## Mus musculus Gm56451 (Predicted gene, 56451) [A0A338P6I9]

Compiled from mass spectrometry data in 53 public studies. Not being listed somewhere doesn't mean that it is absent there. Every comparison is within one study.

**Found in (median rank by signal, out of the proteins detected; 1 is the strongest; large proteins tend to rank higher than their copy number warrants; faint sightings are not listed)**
  hepatoma cells — #810 of 8600 (1 study)
  astrocytes — #1100 of 6200 (1 study)
  cortex — #1100 of 6700 (1 study)
  gastrocnemius muscle — #1300 of 4700 (2 studies, 1000 to 1600)
  intestine — #1700 of 7800 (2 studies, 1200 to 2300)
  soleus muscle — #1400 of 5100 (2 studies, 1300 to 1600)
  cardiomyocytes — #1500 of 5500 (1 study)
  pancreatic cancer cells — #1800 of 7100 (1 study)
  kidney tubules — #2100 of 6600 (1 study)
  heart — #1800 of 4500 (12 studies, middle half 1000 to 2100)
  skeletal muscle — #2200 of 5600 (2 studies, 2000 to 2500)
  kidney — #2900 of 7900 (5 studies, 1700 to 6000)
  colon — #2900 of 7500 (1 study)
  brain — #3000 of 6700 (7 studies, 2200 to 6900)
  intestinal epithelial cells — #3200 of 7300 (1 study)
  microglia — #2900 of 5800 (2 studies, 2500 to 3300)
  brain endothelial cells — #3500 of 7200 (1 study)
  gonadal white adipocytes — #3700 of 7600 (1 study)
  cortical neurons — #3400 of 6000 (1 study)
  liver — #3500 of 6500 (11 studies, middle half 2400 to 3900)
  cerebral cortex — #3600 of 6700 (2 studies, 3000 to 4300)
  pancreatic islets — #3500 of 5900 (1 study)
  embryonic stem cells — #3600 of 5800 (2 studies, 2800 to 4400)
  embryonic fibroblasts — #4500 of 9000 (1 study)
  mast cells — #4200 of 6600 (1 study)
  forearm bone — #4300 of 6400 (1 study)
  pluripotent stem cells — #4700 of 7000 (1 study)
  thalamus — #5700 of 8800 (1 study)
  pancreas — #5400 of 7900 (1 study)

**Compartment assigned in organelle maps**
  mitochondrion — liver

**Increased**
  voluntary wheel running vs sedentary, female mice at ZT4 — biceps femoris muscle of young mice — 1.6x (n=3)
  4 weeks vs 1 week of age — brain of C57BL/6J mice — 3x (n=9)
  4 weeks vs 1 week of age — kidney of C57BL/6J mice — 2.4x (n=10)
  IMT vs vehicle, both on a chow diet — ultrapure mitochondria isolated from liver of adult male C57BL/6N mice on a chow diet — 2.1x (n=3)

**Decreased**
  CD3/CD28 activation for 48 h vs non-stimulated, empty vector — primary CD4+ T cells from mice transduced with an empty vector — 1.7x (n=4)
  epiblast-like cells (48 h differentiation) vs naive embryonic stem cells, both wild type — epiblast-like cells differentiated for 48 h from mouse J1 embryonic stem cells vs naive mouse J1 embryonic stem cells cultured in 2i/LIF — 1.6x (n=3)
  wild-type Citrobacter rodentium infection vs uninfected — intestinal epithelial cells isolated from the colon of mice — 1.4x (n=2)